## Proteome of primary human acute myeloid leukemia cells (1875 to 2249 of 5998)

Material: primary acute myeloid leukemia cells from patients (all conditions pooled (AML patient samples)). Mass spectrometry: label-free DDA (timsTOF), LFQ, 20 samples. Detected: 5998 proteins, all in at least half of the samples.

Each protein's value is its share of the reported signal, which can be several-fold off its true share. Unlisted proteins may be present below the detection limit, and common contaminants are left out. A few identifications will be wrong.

| Gene | Protein id | Abundance (ppm) | Found in |
| --- | --- | --- | --- |
| CUTA | O60888 | 81 | 20/20 |
| PSMD5 | Q16401 | 81 | 20/20 |
| UCHL5 | Q9Y5K5 | 81 | 20/20 |
| ADAM10 | O14672 | 81 | 20/20 |
| PRKCD | Q05655 | 81 | 20/20 |
| DENR | O43583 | 81 | 20/20 |
| PRPF3 | O43395 | 81 | 20/20 |
| COX20 | Q5RI15 | 81 | 20/20 |
| ZFR | Q96KR1 | 81 | 20/20 |
| NFS1 | Q9Y697 | 80 | 20/20 |
| TGOLN2 | O43493 | 80 | 20/20 |
| WAS | P42768 | 80 | 20/20 |
| OSGEP | Q9NPF4 | 80 | 18/20 |
| GBE1 | Q04446 | 80 | 20/20 |
| SPRYD4 | Q8WW59 | 80 | 20/20 |
| NDRG1 | Q92597 | 80 | 20/20 |
| AP1G1 | O43747 | 80 | 20/20 |
| MYBBP1A | Q9BQG0 | 80 | 20/20 |
| PCYOX1L | Q8NBM8 | 80 | 20/20 |
| CBR1 | P16152 | 80 | 20/20 |
| ETV6 | P41212 | 80 | 20/20 |
| STK26 | Q9P289 | 80 | 19/20 |
| NIPBL | Q6KC79 | 80 | 20/20 |
| CHMP1A | Q9HD42 | 80 | 20/20 |
| ATP13A1 | Q9HD20 | 80 | 20/20 |
| MAP2K3 | P46734 | 80 | 20/20 |
| PDPR | Q8NCN5 | 80 | 20/20 |
| BTF3 | P20290 | 80 | 20/20 |
| DNM1L | O00429 | 80 | 20/20 |
| UFL1 | O94874 | 79 | 20/20 |
| H6PD | O95479 | 79 | 20/20 |
| CBX8 | Q9HC52 | 79 | 19/20 |
| AGPAT3 | Q9NRZ7 | 79 | 20/20 |
| SIRPA | P78324 | 79 | 20/20 |
| ARRB2 | P32121 | 79 | 20/20 |
| TCOF1 | Q13428 | 79 | 20/20 |
| FARSB | Q9NSD9 | 79 | 20/20 |
| NAMPT | P43490 | 79 | 20/20 |
| CDIPT | O14735 | 79 | 20/20 |
| ADSS2 | P30520 | 79 | 20/20 |
| THOC3 | Q96J01 | 79 | 20/20 |
| RRAGC | Q9HB90 | 79 | 20/20 |
| RFC4 | P35249 | 79 | 20/20 |
| RAVER1 | Q8IY67 | 79 | 20/20 |
| RCOR3 | Q9P2K3 | 79 | 20/20 |
| SEPHS1 | P49903 | 79 | 20/20 |
| CD163 | Q86VB7 | 79 | 20/20 |
| MMUT | P22033 | 79 | 20/20 |
| DDX42 | Q86XP3 | 78 | 20/20 |
| MFSD10 | Q14728 | 78 | 20/20 |
| CD53 | P19397 | 78 | 19/20 |
| PNPT1 | Q8TCS8 | 78 | 20/20 |
| TPM1 | P09493 | 78 | 20/20 |
| KRT18 | P05783 | 78 | 16/20 |
| TOP2A | P11388 | 78 | 20/20 |
| MRPS27 | Q92552 | 78 | 20/20 |
| MRPL16 | Q9NX20 | 78 | 20/20 |
| PPOX | P50336 | 78 | 20/20 |
| TXNDC17 | Q9BRA2 | 78 | 19/20 |
| PDP1 | Q9P0J1 | 78 | 20/20 |
| ZC3HAV1 | Q7Z2W4 | 77 | 20/20 |
| GCN1 | Q92616 | 77 | 20/20 |
| QDPR | P09417 | 77 | 20/20 |
| PIGK | Q92643 | 77 | 20/20 |
| NUP37 | Q8NFH4 | 77 | 20/20 |
| SPECC1L | Q69YQ0 | 77 | 20/20 |
| IPO9 | Q96P70 | 77 | 20/20 |
| DNAJB6 | O75190 | 77 | 20/20 |
| SEPTIN9 | Q9UHD8 | 77 | 20/20 |
| VSIR | Q9H7M9 | 77 | 20/20 |
| PPP4R2 | Q9NY27 | 77 | 20/20 |
| AHSA1 | O95433 | 77 | 20/20 |
| C3 | P01024 | 77 | 20/20 |
| NSDHL | Q15738 | 77 | 20/20 |
| VPS4B | O75351 | 77 | 20/20 |
| LAS1L | Q9Y4W2 | 76 | 20/20 |
| SRP72 | O76094 | 76 | 20/20 |
| MRPS22 | P82650 | 76 | 20/20 |
| CASP1 | P29466 | 76 | 20/20 |
| DNAJC11 | Q9NVH1 | 76 | 20/20 |
| RBM12B | Q8IXT5 | 76 | 20/20 |
| PPHLN1 | Q8NEY8 | 76 | 20/20 |
| PSMD9 | O00233 | 76 | 20/20 |
| RBM17 | Q96I25 | 76 | 20/20 |
| MAPKAPK3 | Q16644 | 76 | 20/20 |
| LRPAP1 | P30533 | 76 | 20/20 |
| MYOF | Q9NZM1 | 76 | 20/20 |
| CRKL | P46109 | 76 | 20/20 |
| MPV17 | P39210 | 76 | 19/20 |
| IBA57 | Q5T440 | 76 | 20/20 |
| TXNRD1 | Q16881 | 76 | 20/20 |
| CHAMP1 | Q96JM3 | 76 | 20/20 |
| ATP6V1H | Q9UI12 | 76 | 20/20 |
| GIMAP1 | Q8WWP7 | 76 | 20/20 |
| ABCC1 | P33527 | 76 | 20/20 |
| POLR1D | P0DPB6 | 75 | 20/20 |
| COPS5 | Q92905 | 75 | 20/20 |
| SLTM | Q9NWH9 | 75 | 20/20 |
| PPP2R2A | P63151 | 75 | 20/20 |
| PTPN1 | P18031 | 75 | 20/20 |
| MAT2B | Q9NZL9 | 75 | 20/20 |
| MRPL1 | Q9BYD6 | 75 | 20/20 |
| NLRX1 | Q86UT6 | 75 | 20/20 |
| PLD4 | Q96BZ4 | 75 | 19/20 |
| NSUN2 | Q08J23 | 75 | 20/20 |
| PUS1 | Q9Y606 | 75 | 20/20 |
| SDHC | Q99643 | 75 | 20/20 |
| MRPS23 | Q9Y3D9 | 75 | 20/20 |
| NARS2 | Q96I59 | 75 | 20/20 |
| CHMP2A | O43633 | 75 | 20/20 |
| ABI1 | Q8IZP0 | 75 | 20/20 |
| FCGRT | P55899 | 75 | 20/20 |
| HTT | P42858 | 75 | 20/20 |
| EXOSC7 | Q15024 | 75 | 20/20 |
| PIGS | Q96S52 | 75 | 20/20 |
| CEBPB | P17676 | 74 | 18/20 |
| HMGN3/HMGN2 | Q15651 | 74 | 15/20 |
| GRK2 | P25098 | 74 | 20/20 |
| MYO9B | Q13459 | 74 | 20/20 |
| ALDH7A1 | P49419 | 74 | 19/20 |
| LSM6 | P62312 | 74 | 20/20 |
| MRPL54 | Q6P161 | 74 | 20/20 |
| RUNX1 | Q01196 | 74 | 20/20 |
| PTCD3 | Q96EY7 | 74 | 20/20 |
| HSD17B8 | Q92506 | 74 | 20/20 |
| RAB1B/RAB1C | Q9H0U4 | 74 | 20/20 |
| EMC1 | Q8N766 | 74 | 20/20 |
| MT-CO1 | P00395 | 74 | 20/20 |
| SMIM20 | Q8N5G0 | 74 | 20/20 |
| ELMOD2 | Q8IZ81 | 74 | 20/20 |
| APPL1 | Q9UKG1 | 74 | 20/20 |
| PPP1R12A | O14974 | 73 | 20/20 |
| PLD3 | Q8IV08 | 73 | 20/20 |
| VPS13C | Q709C8 | 73 | 20/20 |
| PSMD8 | P48556 | 73 | 20/20 |
| HTATSF1 | O43719 | 73 | 20/20 |
| FES | P07332 | 73 | 20/20 |
| VRK1 | Q99986 | 73 | 20/20 |
| ATXN10 | Q9UBB4 | 73 | 20/20 |
| S100A12 | P80511 | 73 | 15/20 |
| MRPS18B | Q9Y676 | 73 | 20/20 |
| ATP6V0A1 | Q93050 | 73 | 20/20 |
| POGLUT1 | Q8NBL1 | 73 | 20/20 |
| TRIM22 | Q8IYM9 | 73 | 20/20 |
| SCO1 | O75880 | 73 | 20/20 |
| MFN2 | O95140 | 73 | 20/20 |
| OS9 | Q13438 | 73 | 20/20 |
| EIF5 | P55010 | 73 | 20/20 |
| POLR1E | Q9GZS1 | 73 | 20/20 |
| AKAP9 | Q99996 | 72 | 20/20 |
| ALOX5 | P09917 | 72 | 20/20 |
| IK | Q13123 | 72 | 19/20 |
| EHHADH | Q08426 | 72 | 20/20 |
| SNF8 | Q96H20 | 72 | 19/20 |
| BRD4 | O60885 | 72 | 20/20 |
| ARFGEF1 | Q9Y6D6 | 72 | 20/20 |
| NUDT5 | Q9UKK9 | 72 | 20/20 |
| MMP8 | P22894 | 72 | 19/20 |
| TLR8 | Q9NR97 | 72 | 17/20 |
| HDLBP | Q00341 | 72 | 20/20 |
| CEBPE | Q15744 | 72 | 20/20 |
| MTERF3 | Q96E29 | 72 | 20/20 |
| SRSF4 | Q08170 | 72 | 20/20 |
| MRTO4 | Q9UKD2 | 72 | 20/20 |
| NCEH1 | Q6PIU2 | 72 | 20/20 |
| YBX3 | P16989 | 72 | 20/20 |
| TOMM5 | Q8N4H5 | 72 | 20/20 |
| CTNNBL1 | Q8WYA6 | 72 | 20/20 |
| DUSP3 | P51452 | 72 | 20/20 |
| AP3S1 | Q92572 | 72 | 20/20 |
| HARS1 | P12081 | 72 | 20/20 |
| SPTB | P11277 | 72 | 20/20 |
| POLR2H | P52434 | 72 | 20/20 |
| TTC1 | Q99614 | 72 | 20/20 |
| STRN3 | Q13033 | 71 | 20/20 |
| MRPL37 | Q9BZE1 | 71 | 20/20 |
| DAGLB | Q8NCG7 | 71 | 20/20 |
| AKAP8 | O43823 | 71 | 20/20 |
| CYFIP1 | Q7L576 | 71 | 20/20 |
| ARRB1 | P49407 | 71 | 20/20 |
| GRAMD4 | Q6IC98 | 71 | 20/20 |
| ISY1 | Q9ULR0 | 71 | 20/20 |
| PDK3 | Q15120 | 71 | 20/20 |
| SLC16A3 | O15427 | 71 | 20/20 |
| MRPL19 | P49406 | 71 | 20/20 |
| NIFK | Q9BYG3 | 71 | 20/20 |
| MT-ND1 | P03886 | 71 | 20/20 |
| NAE1 | Q13564 | 71 | 20/20 |
| DGAT1 | O75907 | 71 | 20/20 |
| PIP4P1 | Q86T03 | 71 | 20/20 |
| PRPS2 | P11908 | 71 | 19/20 |
| UBA3 | Q8TBC4 | 71 | 20/20 |
| UBE2D3/UBE2D2 | P61077 | 71 | 19/20 |
| PRPS1 | P60891 | 71 | 20/20 |
| CDV3 | Q9UKY7 | 71 | 20/20 |
| DNPEP | Q9ULA0 | 71 | 20/20 |
| PTGES2 | Q9H7Z7 | 71 | 20/20 |
| TMEM214 | Q6NUQ4 | 71 | 20/20 |
| WBP11 | Q9Y2W2 | 71 | 20/20 |
| RO60 | P10155 | 71 | 20/20 |
| POLR2G | P62487 | 71 | 20/20 |
| SORD | Q00796 | 71 | 20/20 |
| PTBP3 | O95758 | 71 | 20/20 |
| PEX11B | O96011 | 70 | 20/20 |
| TMEM160 | Q9NX00 | 70 | 20/20 |
| VIRMA | Q69YN4 | 70 | 20/20 |
| NCOA5 | Q9HCD5 | 70 | 20/20 |
| PLBD2 | Q8NHP8 | 70 | 20/20 |
| XRCC1 | P18887 | 70 | 20/20 |
| PPP1R7 | Q15435 | 70 | 20/20 |
| POLR2J/POLR2J3/POLR2J2 | P52435 | 70 | 20/20 |
| MAX | P61244 | 70 | 20/20 |
| TEP1 | Q99973 | 70 | 18/20 |
| CYP20A1 | Q6UW02 | 70 | 20/20 |
| MOB1A/MOB1B | Q9H8S9 | 70 | 20/20 |
| RPL38 | P63173 | 70 | 18/20 |
| AP1S2 | P56377 | 70 | 16/20 |
| CNOT1 | A5YKK6 | 70 | 20/20 |
| PCCA | P05165 | 70 | 20/20 |
| SDCBP | O00560 | 70 | 20/20 |
| PPP3CA | Q08209 | 70 | 20/20 |
| STAG2 | Q8N3U4 | 70 | 20/20 |
| ILVBL | A1L0T0 | 70 | 20/20 |
| TTLL12 | Q14166 | 70 | 20/20 |
| ATP6V1C1 | P21283 | 70 | 20/20 |
| NDUFA3 | O95167 | 70 | 20/20 |
| NOL7 | Q9UMY1 | 70 | 12/20 |
| PPIP5K2 | O43314 | 70 | 20/20 |
| VAV1 | P15498 | 70 | 20/20 |
| ACADSB | P45954 | 69 | 20/20 |
| LRBA | P50851 | 69 | 20/20 |
| UBXN1 | Q04323 | 69 | 20/20 |
| TCERG1 | O14776 | 69 | 20/20 |
| CSDE1 | O75534 | 69 | 20/20 |
| OXSM | Q9NWU1 | 69 | 20/20 |
| MTAP | Q13126 | 69 | 20/20 |
| MLYCD | O95822 | 69 | 20/20 |
| WDR74 | Q6RFH5 | 69 | 20/20 |
| MRPL57 | Q9BQC6 | 69 | 20/20 |
| PDAP1 | Q13442 | 69 | 15/20 |
| RBM26 | Q5T8P6 | 69 | 20/20 |
| NUDCD1 | Q96RS6 | 69 | 20/20 |
| ROCK1 | Q13464 | 69 | 20/20 |
| MFAP1 | P55081 | 69 | 20/20 |
| MTX2 | O75431 | 69 | 20/20 |
| PIP4K2B | P78356 | 69 | 20/20 |
| UBE2K | P61086 | 69 | 20/20 |
| ACBD3 | Q9H3P7 | 69 | 20/20 |
| GTPBP4 | Q9BZE4 | 69 | 20/20 |
| SEC16A | O15027 | 69 | 20/20 |
| UBA7 | P41226 | 69 | 20/20 |
| CTDSPL2 | Q05D32 | 69 | 20/20 |
| SLC27A2 | O14975 | 69 | 20/20 |
| CYBRD1 | Q53TN4 | 69 | 20/20 |
| PNKD | Q8N490 | 69 | 20/20 |
| MRPS10 | P82664 | 69 | 20/20 |
| SKAP2 | O75563 | 69 | 20/20 |
| GSPT1 | P15170 | 69 | 20/20 |
| EDC4 | Q6P2E9 | 69 | 20/20 |
| DR1 | Q01658 | 68 | 20/20 |
| MAD2L1 | Q13257 | 68 | 20/20 |
| MOSPD2 | Q8NHP6 | 68 | 20/20 |
| PBDC1 | Q9BVG4 | 68 | 19/20 |
| MT-ATP8 | P03928 | 68 | 18/20 |
| LAIR1 | Q6GTX8 | 68 | 20/20 |
| SCAMP1 | O15126 | 68 | 20/20 |
| GID8 | Q9NWU2 | 68 | 20/20 |
| SYTL1 | Q8IYJ3 | 68 | 20/20 |
| BST2 | Q10589 | 68 | 20/20 |
| MED17 | Q9NVC6 | 68 | 20/20 |
| MAP2K7 | O14733 | 68 | 14/20 |
| FLI1 | Q01543 | 68 | 20/20 |
| NIP7 | Q9Y221 | 68 | 20/20 |
| ORMDL1 | Q9P0S3 | 68 | 20/20 |
| GALK1 | P51570 | 68 | 20/20 |
| PLCB2 | Q00722 | 67 | 20/20 |
| GALNT2 | Q10471 | 67 | 20/20 |
| PKN1 | Q16512 | 67 | 19/20 |
| NOL9 | Q5SY16 | 67 | 20/20 |
| TPSAB1/TPSB2 | Q15661 | 67 | 20/20 |
| DNAJC19 | Q96DA6 | 67 | 20/20 |
| TRIP12 | Q14669 | 67 | 20/20 |
| PRPF38A | Q8NAV1 | 67 | 20/20 |
| GSS | P48637 | 67 | 20/20 |
| ARPC5L | Q9BPX5 | 67 | 20/20 |
| SYNGR1 | O43759 | 67 | 15/20 |
| PDCD10 | Q9BUL8 | 67 | 20/20 |
| ABCF1 | Q8NE71 | 67 | 20/20 |
| PLPBP | O94903 | 67 | 20/20 |
| TMEM167A | Q8TBQ9 | 67 | 20/20 |
| GARS1 | P41250 | 67 | 20/20 |
| METAP2 | P50579 | 67 | 20/20 |
| MRRF | Q96E11 | 67 | 20/20 |
| VPS35L | Q7Z3J2 | 67 | 20/20 |
| DHRS4 | Q9BTZ2 | 67 | 20/20 |
| IKBIP | Q70UQ0 | 67 | 20/20 |
| MIA3 | Q5JRA6 | 67 | 20/20 |
| TBC1D15 | Q8TC07 | 67 | 20/20 |
| GPX4 | P36969 | 67 | 20/20 |
| GC | P02774 | 67 | 20/20 |
| RNF213 | Q63HN8 | 67 | 20/20 |
| C2CD5 | Q86YS7 | 67 | 19/20 |
| ROCK2 | O75116 | 67 | 20/20 |
| COPS2 | P61201 | 66 | 20/20 |
| COA3 | Q9Y2R0 | 66 | 20/20 |
| POLB | P06746 | 66 | 20/20 |
| POLR2I | P36954 | 66 | 20/20 |
| ILK | Q13418 | 66 | 20/20 |
| MSH2 | P43246 | 66 | 20/20 |
| VAPB | O95292 | 66 | 20/20 |
| MBNL1/MBNL2 | Q9NR56 | 66 | 20/20 |
| EMG1 | Q92979 | 66 | 20/20 |
| USP36 | Q9P275 | 66 | 19/20 |
| PSMB6 | P28072 | 66 | 20/20 |
| RBBP5 | Q15291 | 66 | 20/20 |
| WDR82 | Q6UXN9 | 66 | 20/20 |
| APBB1IP | Q7Z5R6 | 66 | 20/20 |
| SP140L | Q9H930 | 66 | 20/20 |
| ARIH2 | O95376 | 66 | 20/20 |
| PSMF1 | Q92530 | 66 | 20/20 |
| G3BP2 | Q9UN86 | 66 | 19/20 |
| MAVS | Q7Z434 | 66 | 20/20 |
| SPPL2A | Q8TCT8 | 66 | 20/20 |
| DNAJC3 | Q13217 | 66 | 20/20 |
| SEC23B | Q15437 | 66 | 20/20 |
| ACAD8 | Q9UKU7 | 66 | 20/20 |
| XPO7 | Q9UIA9 | 66 | 20/20 |
| MRPL42 | Q9Y6G3 | 66 | 20/20 |
| PLRG1 | O43660 | 66 | 20/20 |
| MT-ND4 | P03905 | 65 | 20/20 |
| CCDC88B | A6NC98 | 65 | 20/20 |
| THYN1 | Q9P016 | 65 | 20/20 |
| EPHX1 | P07099 | 65 | 20/20 |
| GTF3C4 | Q9UKN8 | 65 | 20/20 |
| HSCB | Q8IWL3 | 65 | 20/20 |
| PRRC1 | Q96M27 | 65 | 20/20 |
| DMAC2L | Q99766 | 65 | 20/20 |
| DBR1 | Q9UK59 | 65 | 20/20 |
| GSDMD | P57764 | 65 | 18/20 |
| STX4 | Q12846 | 65 | 20/20 |
| RCN2 | Q14257 | 65 | 20/20 |
| GOLGB1 | Q14789 | 65 | 20/20 |
| PDE12 | Q6L8Q7 | 65 | 20/20 |
| MCTS1 | Q9ULC4 | 65 | 20/20 |
| FUT8 | Q9BYC5 | 65 | 19/20 |
| WDFY1 | Q8IWB7 | 65 | 20/20 |
| TFG | Q92734 | 65 | 20/20 |
| RPL35 | P42766 | 65 | 14/20 |
| PPP5C | P53041 | 65 | 20/20 |
| SNX3 | O60493 | 65 | 19/20 |
| MTA1 | Q13330 | 65 | 20/20 |
| CCS | O14618 | 64 | 20/20 |
| FAM76B | Q5HYJ3 | 64 | 20/20 |
| PADI4 | Q9UM07 | 64 | 20/20 |
| RASGRP2 | Q7LDG7 | 64 | 20/20 |
| RB1 | P06400 | 64 | 20/20 |
| DMAP1 | Q9NPF5 | 64 | 20/20 |
| TAP2 | Q03519 | 64 | 20/20 |
| CD58 | P19256 | 64 | 18/20 |
| KDSR | Q06136 | 64 | 20/20 |
| GIT2 | Q14161 | 64 | 20/20 |
| NPLOC4 | Q8TAT6 | 64 | 20/20 |
| NEK9 | Q8TD19 | 64 | 20/20 |
| MRPS17 | Q9Y2R5 | 64 | 18/20 |
| RNASEH2A | O75792 | 64 | 19/20 |
| MRPL43 | Q8N983 | 64 | 20/20 |
| COPS8 | Q99627 | 64 | 19/20 |
| UBE2M | P61081 | 64 | 20/20 |
| OLA1 | Q9NTK5 | 64 | 20/20 |
| TBC1D5 | Q92609 | 64 | 20/20 |
| NCF2 | P19878 | 64 | 19/20 |
| POLR2D | O15514 | 64 | 20/20 |
| UTRN | P46939 | 64 | 20/20 |
| CCDC12 | Q8WUD4 | 64 | 18/20 |
| PPP1CB | P62140 | 64 | 20/20 |